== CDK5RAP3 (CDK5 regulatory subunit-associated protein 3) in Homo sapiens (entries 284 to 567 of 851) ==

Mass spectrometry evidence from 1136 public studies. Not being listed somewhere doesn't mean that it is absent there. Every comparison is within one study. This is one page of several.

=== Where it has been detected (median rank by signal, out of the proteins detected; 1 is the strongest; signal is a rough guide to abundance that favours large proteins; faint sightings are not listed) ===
SNU-387 cells: rank 1900 of 6300 (2 studies, 1400 to 2500)
retina: rank 1600 of 4100 (2 studies, 1400 to 1700)
breast tumor: rank 1600 of 4100 (7 studies, 1100 to 1800)
kidney tubules: rank 1700 of 5000 (1 study)
epidermis of skin equivalent: rank 1500 of 3700 (1 study)
stem cell-derived cardiomyocyte aggregates: rank 1600 of 4000 (1 study)
DKFZ-BT66 cells: rank 1900 of 5700 (1 study)
HepAD38 cells: rank 1600 of 4400 (1 study)
WaGa cells (Homo sapiens with Merkel cell polyomavirus): rank 1600 of 4200 (1 study)
HFFF-TERT fibroblasts (Homo sapiens with Human betaherpesvirus 5): rank 2100 of 7000 (2 studies, 1900 to 2300)
skeletal muscle myotubes: rank 1500 of 3400 (2 studies, 1300 to 1600)
iPSC-derived dopaminergic neurons: rank 2300 of 8800 (1 study)
platelets: rank 1500 of 3500 (5 studies, 1100 to 2000)
ML-2 cells: rank 1900 of 5800 (1 study)
SeAx cells: rank 1500 of 3500 (1 study)
embryonic stem cells: rank 2100 of 7100 (6 studies, 2000 to 3100)
blood outgrowth endothelial cells: rank 2300 of 8300 (1 study)
HAP1 cells: rank 2100 of 7100 (10 studies, middle half 2000 to 2500)
SK-N-SH cells (Homo sapiens with Severe acute respiratory syndrome coronavirus 2): rank 1700 of 4600 (1 study)
SW620 cells: rank 2000 of 6700 (4 studies, 1900 to 2600)
HFFF2 cells: rank 2100 of 6700 (1 study)
pancreatic β-like cell spheroids: rank 1200 of 2400 (1 study)
bone marrow leukemic blasts: rank 1200 of 2200 (1 study)
iPSC-derived macrophages: rank 1700 of 4500 (4 studies, 960 to 2300)
OKF6/TERT1 cells: rank 1600 of 4100 (1 study)
DKFZ-BT40 cells: rank 1900 of 5600 (1 study)
pancreatic tumor epithelium: rank 1400 of 3200 (1 study)
cardiac endothelial cells: rank 2300 of 8400 (1 study)
kidney: rank 1500 of 3600 (6 studies, 1300 to 2300)
osteosarcoma cells: rank 2100 of 7100 (1 study)
peripheral blood leukemia cells: rank 1900 of 5600 (3 studies, 1800 to 2000)
OE19 cells: rank 1400 of 3200 (1 study)
RMG-1 cells: rank 1300 of 2500 (1 study)
colon organoids: rank 1900 of 5400 (2 studies, 1800 to 2000)
granulosa cells: rank 1600 of 4000 (4 studies, 1100 to 2300)
lung tumor: rank 1800 of 4700 (5 studies, 1400 to 2300)
mobilized peripheral blood CD34+ cells: rank 2300 of 8300 (1 study)
luminal progenitor cells: rank 2000 of 5800 (1 study)
glioblastoma stem cells: rank 1400 of 2900 (2 studies, 1100 to 1700)
MelJuSo cells: rank 1800 of 5000 (2 studies, 1400 to 2200)
thyroid: rank 1100 of 1900 (1 study)
tumor-associated macrophages: rank 1800 of 4700 (2 studies, 1600 to 1900)
ME-1 cells: rank 2000 of 5800 (1 study)
HepaRG cells: rank 1200 of 2300 (2 studies, 1100 to 1300)
double-positive cells: rank 2000 of 5800 (1 study)
MCF10A cells: rank 2100 of 6800 (6 studies, 820 to 2800)
KCNR cells: rank 2400 of 8700 (1 study)
thymus: rank 1400 of 3100 (1 study)
SK-N-BE(2) cells (Homo sapiens with Human alphaherpesvirus 3): rank 1900 of 5600 (1 study)
meibomian gland carcinoma cells: rank 1600 of 3800 (1 study)
RT-112 cells: rank 1300 of 2600 (2 studies, 1000 to 1600)
LOUCY cells: rank 1600 of 3600 (1 study)
iPSC-derived midbrain dopaminergic neurons: rank 2200 of 6800 (2 studies, 2100 to 2200)
SW48 cells: rank 1500 of 3400 (1 study)
A549 cells (Homo sapiens with Severe acute respiratory syndrome coronavirus 2): rank 2000 of 6000 (2 studies, 2000 to 2100)
acute myeloid leukemia cells: rank 1700 of 4300 (1 study)
LX-2 cells: rank 2200 of 7300 (2 studies, 1500 to 3000)
pancreatic stellate cells: rank 1700 of 4200 (1 study)
MNT-1 cells: rank 2000 of 5800 (2 studies, 1300 to 2700)
brain: rank 2000 of 5700 (2 studies, 1900 to 2100)
HPAF-II cells: rank 1800 of 4900 (1 study)
olfactory neuroepithelial cells: rank 1400 of 2900 (1 study)
Huh7 cells (Homo sapiens with SARS coronavirus): rank 2100 of 6500 (1 study)
dermal microvascular endothelial cells: rank 2200 of 6700 (2 studies, 1600 to 2700)
telencephalic organoids: rank 2000 of 5900 (1 study)
induced neurons: rank 2300 of 7600 (3 studies, 2200 to 2700)
MDA-MB-468 cells: rank 2000 of 5600 (5 studies, 1700 to 2100)
thyroid gland: rank 1700 of 4100 (2 studies)
lung adenocarcinoma cells: rank 2200 of 7100 (2 studies, 1100 to 3400)
RH36 cells: rank 1700 of 4300 (1 study)
regulatory T cells: rank 1500 of 3100 (1 study)
SKM-1 cells: rank 2100 of 6000 (1 study)
Caco-2 cells: rank 1900 of 4900 (6 studies, 1200 to 3500)
HCT116 cells: rank 2000 of 5700 (29 studies, middle half 1700 to 2200)
RD cells: rank 2400 of 7700 (2 studies, 2000 to 2700)
skeletal muscle: rank 1700 of 4200 (5 studies, 1400 to 2000)
foreskin fibroblasts: rank 1900 of 5100 (2 studies, 1500 to 2300)
SK-OV-3 cells: rank 1800 of 4400 (4 studies, 1500 to 2500)
placental villi (Homo sapiens with Zika virus): rank 1500 of 3200 (1 study)
MIA PaCa-2 cells: rank 2100 of 6100 (7 studies, 1700 to 3000)
KG-1 cells: rank 2100 of 6000 (1 study)
lymphoma cell lines: rank 2600 of 9100 (1 study)
EOL-1 cells: rank 2100 of 5900 (1 study)
diffuse intrinsic pontine glioma cells: rank 1600 of 3300 (1 study)
HaCaT cells: rank 1900 of 4900 (6 studies, 890 to 3400)
SIG-M5 cells: rank 2100 of 5800 (1 study)
22Rv1 cells: rank 1900 of 5100 (8 studies, middle half 1700 to 2000)
trigeminal ganglion: rank 1300 of 2300 (1 study)
OCI-AML2 cells: rank 2000 of 5200 (2 studies, 1800 to 2200)
DAOY cells: rank 2100 of 5900 (2 studies, 2000 to 2200)
retinal pigment epithelium: rank 2300 of 7100 (1 study)
kidney cortex: rank 1900 of 4600 (2 studies, 1800 to 2000)
high-grade glioma: rank 1600 of 3500 (2 studies, 1200 to 2000)
AC16 cells: rank 2200 of 6500 (2 studies, 2000 to 2400)
OECM-1 cells: rank 2200 of 6700 (1 study)
KGN cells: rank 1800 of 4600 (2 studies, 1600 to 2100)
RPTEC/TERT1 cells: rank 1700 of 4000 (1 study)
CCRF-CEM cells: rank 1600 of 3600 (1 study)
H292 cells: rank 1100 of 1700 (1 study)
left atrial appendage: rank 1300 of 2200 (1 study)
ovarian clear cell carcinoma cells: rank 2100 of 6100 (1 study)
brain microvascular endothelial cells: rank 1900 of 4900 (5 studies, 1400 to 2400)
skin fibroblasts: rank 1700 of 3900 (8 studies, middle half 1600 to 2200)
organotypic epidermis: rank 2300 of 6700 (1 study)
RC-K8 cells: rank 2400 of 7800 (1 study)
LGG275 astrocytoma cells: rank 2000 of 5300 (1 study)
HEK293 Flp-In cells: rank 2500 of 8400 (1 study)
colon submucosa/wall: rank 1500 of 3000 (1 study)
transplanted colon organoids: rank 1900 of 4700 (1 study)
NCH82 cells: rank 1400 of 2600 (1 study)
MDA-MB-231-LM2 cells: rank 2100 of 5600 (1 study)
iPSC-derived myoblasts: rank 2100 of 5700 (1 study)
JJN-3 cells: rank 2500 of 8400 (1 study)
hepatic progenitor cells: rank 1600 of 3400 (1 study)
astrocytes: rank 1900 of 4800 (2 studies, 1200 to 2600)
HEK293 cells: rank 2200 of 6500 (40 studies, middle half 1700 to 2500)
peripheral blood AML blasts: rank 2100 of 5500 (1 study)
HT-1080 cells: rank 2000 of 5000 (5 studies, 1300 to 2400)
trophectoderm stem cells: rank 1500 of 3000 (1 study)
THP-1 cells: rank 2000 of 5000 (16 studies, middle half 1600 to 2300)
lung endothelial cells: rank 2600 of 8500 (1 study)
neurons: rank 2100 of 5800 (1 study)
jejunal enteroids: rank 2300 of 6700 (1 study)
NCI-H292 cells: rank 1300 of 2000 (1 study)
HPAC cells: rank 2200 of 6100 (1 study)
trophoblast stem cells: rank 2000 of 5200 (2 studies, 1700 to 2400)
hepatocyte-like cells: rank 1600 of 3300 (1 study)
T24 cells: rank 1900 of 4400 (4 studies, 920 to 3000)
KBM-7 cells: rank 2400 of 7500 (1 study)
ERα-CALUX cells: rank 1900 of 4700 (1 study)
MDA-MB-415 cells: rank 1800 of 4000 (1 study)
head and neck squamous cell carcinoma tumor: rank 2700 of 9200 (1 study)
kidney organoids: rank 1800 of 3800 (2 studies, 1500 to 2100)
IMR-90 cells: rank 2400 of 7500 (1 study)
urinary bladder: rank 1900 of 4600 (1 study)
brain endothelial cells: rank 2600 of 8500 (1 study)
colon mucosa: rank 1700 of 3700 (4 studies, 1400 to 2200)
BxPC-3 cells: rank 1600 of 3400 (2 studies, 1600 to 1700)
amniotic fluid cells: rank 1500 of 2700 (1 study)
keratinocytes: rank 1800 of 4100 (6 studies, 1500 to 2100)
brown adipocytes: rank 1600 of 3100 (1 study)
THP-1 cells (Homo sapiens with Semliki Forest virus): rank 2000 of 4900 (1 study)
HFFF2 cells (Homo sapiens with Human betaherpesvirus 5): rank 2400 of 6800 (1 study)
choroid plexus organoids: rank 2300 of 6300 (1 study)
stratum corneum: rank 1700 of 3500 (1 study)
cancer cell lines: rank 2400 of 6900 (2 studies, 1600 to 3200)
colorectal tumor: rank 1800 of 4000 (5 studies, 1600 to 2600)
T cells: rank 1800 of 3700 (5 studies, 1100 to 1900)
Caco-2 cells (Homo sapiens with Severe acute respiratory syndrome coronavirus 2): rank 2100 of 5100 (4 studies, 1700 to 2300)
gingival fibroblasts (Homo sapiens with Human alphaherpesvirus 1): rank 2100 of 5200 (1 study)
kidney endothelial cells: rank 2700 of 8500 (1 study)
umbilical vein endothelial cells: rank 2200 of 5600 (4 studies, 1200 to 2900)
olfactory bulb: rank 1500 of 2700 (1 study)
HFF-1 cells: rank 2000 of 4700 (4 studies, 1500 to 2500)
monocytes: rank 1600 of 3000 (3 studies, 1500 to 2200)
CHP-212 cells: rank 1300 of 1900 (1 study)
A549 cells: rank 2400 of 6500 (23 studies, middle half 2100 to 2800)
K562 cells: rank 2300 of 6100 (21 studies, middle half 2000 to 2800)
PLB-985 cells: rank 2300 of 5900 (1 study)
N/TERT keratinocytes: rank 2000 of 4700 (1 study)
PC-3 cells: rank 2200 of 5800 (10 studies, middle half 1900 to 2500)
HEL92.1.7 cells: rank 2200 of 5800 (1 study)
CHME3 cells: rank 1800 of 3800 (1 study)
adrenal medulla: rank 1400 of 2400 (1 study)
MOLT-4 cells: rank 2200 of 5600 (2 studies, 2100 to 2300)
CD34+ bone marrow cells: rank 1900 of 4100 (1 study)
UT-7 cells: rank 2300 of 5900 (1 study)
KG-1a cells: rank 2300 of 6000 (1 study)
hepatocyte spheroids: rank 1700 of 3200 (3 studies, 1400 to 1900)
Capan-2 cells: rank 2100 of 4900 (1 study)
RCC4 cells: rank 2400 of 6300 (1 study)
adipocytes: rank 1800 of 3700 (2 studies, 1700 to 1900)
monocyte-derived dendritic cells: rank 1400 of 2100 (1 study)
bronchial epithelial cells: rank 2000 of 4600 (2 studies, 1300 to 2700)
infrarenal aorta: rank 1400 of 2300 (1 study)
HEK293T cells: rank 2300 of 5800 (35 studies, middle half 1900 to 2700)
monocyte-derived mature dendritic cells (Homo sapiens with Human alphaherpesvirus 1): rank 1900 of 3900 (1 study)
medulloblastoma tumor: rank 2700 of 8300 (1 study)
Panc-1 cells: rank 2400 of 6600 (5 studies, 1400 to 3200)
myotubes: rank 1800 of 3700 (2 studies, 1400 to 2200)
DLD-1 cells: rank 1900 of 4200 (8 studies, middle half 1600 to 2100)
placenta: rank 1500 of 2500 (1 study)
NCI-H2030 cells: rank 2200 of 5600 (2 studies, 1700 to 2800)
germinal vesicle oocytes: rank 2300 of 6000 (1 study)
pheochromocytoma cells: rank 1800 of 3600 (1 study)
HPB-ALL cells: rank 1700 of 3200 (1 study)
mature monocyte-derived dendritic cells: rank 1900 of 3800 (1 study)
myoblasts (Homo sapiens with Zika virus): rank 1700 of 3300 (1 study)
PNT1A cells: rank 2200 of 5300 (1 study)
naive pluripotent stem cells: rank 2000 of 4300 (1 study)
BT-474 cells: rank 2300 of 5800 (4 studies, 1800 to 3000)
OV81.2 cells: rank 2600 of 7200 (1 study)
induced pluripotent stem cells: rank 2700 of 7700 (15 studies, middle half 2100 to 3500)
OVCAR-8 cells: rank 2400 of 6300 (2 studies, 1800 to 3100)
iPSC-derived podocytes: rank 1800 of 3400 (1 study)
HLE-B3 cells: rank 2100 of 4600 (1 study)
neutrophils: rank 1600 of 2900 (5 studies, 1400 to 2000)
MV4-11 cells: rank 2400 of 6300 (6 studies, 2300 to 3300)
OE33 cells: rank 2100 of 4600 (2 studies, 1900 to 2200)
melanoma: rank 2600 of 7300 (3 studies, 1900 to 3600)
blood neutrophils: rank 1900 of 4000 (7 studies, 890 to 2700)
C3A cells: rank 1800 of 3400 (1 study)
SW480 cells: rank 2600 of 6900 (7 studies, 1100 to 3000)
conventional CD4+ T cells: rank 1700 of 3000 (1 study)
RKO cells: rank 2500 of 6500 (6 studies, 2400 to 3200)
MDA-MB-231 cells: rank 2300 of 5700 (23 studies, middle half 1900 to 2700)
NB4 cells: rank 2400 of 6000 (1 study)
PL-21 cells: rank 2400 of 5700 (1 study)
CD4+ CAR-T cells: rank 2200 of 5100 (1 study)
pancreatic stroma: rank 1400 of 2000 (1 study)
VL-17A cells: rank 2400 of 6100 (1 study)
EGI-1 cells: rank 2400 of 5800 (1 study)
A549 cells (Homo sapiens with Influenza A virus): rank 2600 of 7100 (4 studies, 1500 to 3400)
MEG-01 cells: rank 2700 of 7300 (2 studies, 2300 to 3000)
tumor pericytes: rank 2300 of 5600 (1 study)
monocytes (Homo sapiens with Zika virus): rank 1700 of 2800 (1 study)
ascending colon: rank 1500 of 2300 (1 study)
HUVEC: rank 2500 of 6500 (5 studies, 1200 to 2900)
UM-UC-3 cells: rank 2000 of 4100 (2 studies, 1400 to 2600)
THP-1 cells (Homo sapiens with Mycobacterium marinum): rank 1700 of 3100 (1 study)
HFF-1 cells (Homo sapiens with Monkeypox virus): rank 1700 of 3000 (1 study)
breast cell lines: rank 1500 of 2300 (1 study)
Hs 766T cells: rank 1600 of 2700 (1 study)
C1R cells: rank 1500 of 2200 (1 study)
NB1 cells: rank 2900 of 8300 (2 studies, 2700 to 3000)
SK-BR-3 cells: rank 2400 of 5700 (2 studies, 1600 to 3100)
macrophages: rank 1900 of 3600 (2 studies, 1800 to 2000)
colon cancer cells: rank 2500 of 6100 (1 study)
coronary artery endothelial cells: rank 2000 of 3900 (4 studies, 1300 to 2700)
BT12 cells: rank 1500 of 2400 (1 study)
BEAS-2B cells: rank 2300 of 5100 (2 studies, 1600 to 3000)
KARPAS-45 cells: rank 1800 of 3400 (1 study)
myoblasts: rank 1900 of 3400 (1 study)
HEK293T cells (Homo sapiens with Severe acute respiratory syndrome coronavirus 2): rank 2300 of 5200 (1 study)
P12-ICHIKAWA cells: rank 1800 of 3300 (1 study)
iPSC-derived neurons: rank 2600 of 6800 (6 studies, 1900 to 4300)
H1792 cells: rank 1700 of 2900 (1 study)
CD8+ T cells: rank 1600 of 2400 (2 studies, 1400 to 1700)
JHOC-5 cells: rank 2700 of 6900 (2 studies, 2100 to 3200)
Huh1 cells: rank 2500 of 5900 (2 studies)
QH cells: rank 1900 of 3500 (1 study)
ReN-derived astrocytes: rank 1600 of 2300 (1 study)
OMM2.5 cells: rank 1900 of 3400 (1 study)
C-28/I2 cells: rank 2000 of 3800 (1 study)
endothelial cells: rank 2100 of 4300 (1 study)
medulloblastoma: rank 2800 of 7700 (2 studies, 2700 to 3000)
H4 cells: rank 2300 of 5100 (1 study)
JeKo-1 cells: rank 2400 of 5500 (1 study)
umbilical cord blood: rank 1500 of 2200 (1 study)
ALL-SIL cells: rank 1900 of 3300 (1 study)
differentiated neurons: rank 1800 of 3200 (1 study)
A549-ACE2 cells (Homo sapiens with Severe acute respiratory syndrome coronavirus 2): rank 2300 of 5200 (3 studies, 1800 to 2600)
HSC-6 cells: rank 1900 of 3200 (1 study)
HT-29 cells: rank 2800 of 7500 (5 studies, 2400 to 3200)
cardiac organoids: rank 2400 of 5200 (2 studies, 1900 to 2800)
aortic smooth muscle cells: rank 2400 of 5300 (1 study)
HCCLM3 cells: rank 2500 of 5800 (1 study)
LS174T cells: rank 2300 of 4700 (2 studies, 1800 to 2700)
A549-ACE2 cells: rank 2400 of 5100 (3 studies, 1700 to 2400)
VCaP cells: rank 2600 of 6300 (2 studies, 2300 to 2900)
iPSC-derived midbrain progenitor cells: rank 2700 of 6700 (1 study)
left atrium: rank 2400 of 5300 (1 study)
right atrium: rank 2400 of 5200 (2 studies, 2300 to 2500)
monocyte-derived mature dendritic cells: rank 2100 of 3900 (1 study)
cerebral cortex: rank 2500 of 5600 (3 studies, 1700 to 3400)
small airway: rank 1700 of 2600 (1 study)
293T cells (Homo sapiens with Severe acute respiratory syndrome coronavirus 2): rank 2900 of 7600 (1 study)
carotid atherosclerotic plaque: rank 2200 of 4400 (1 study)
OCI-AML5 cells: rank 2600 of 5900 (1 study)
esophageal epithelium: rank 1700 of 2500 (1 study)
HL-60 cells: rank 2500 of 5500 (4 studies, 1200 to 3500)
vertebra: rank 2500 of 5700 (1 study)
Burkitt lymphoma tumor: rank 2300 of 4900 (1 study)
left ventricle: rank 2400 of 5000 (5 studies, 2100 to 2800)
neural stem cell spheroids: rank 1700 of 2600 (1 study)
pancreatic cancer cell lines: rank 2000 of 3500 (1 study)
SiHa cells (Homo sapiens with Human papillomavirus type 16): rank 2100 of 3900 (1 study)
H9 embryonic stem cells: rank 2300 of 4600 (1 study)
skin: rank 2100 of 3700 (7 studies, 1600 to 2700)
limbal epithelial stem cells: rank 2200 of 4100 (1 study)
dentate gyrus: rank 2400 of 4900 (1 study)
epidermal keratinocytes: rank 2000 of 3400 (2 studies, 1700 to 2300)
Caki-2 cells: rank 1900 of 3300 (1 study)
D283 Med cells: rank 3300 of 9600 (1 study)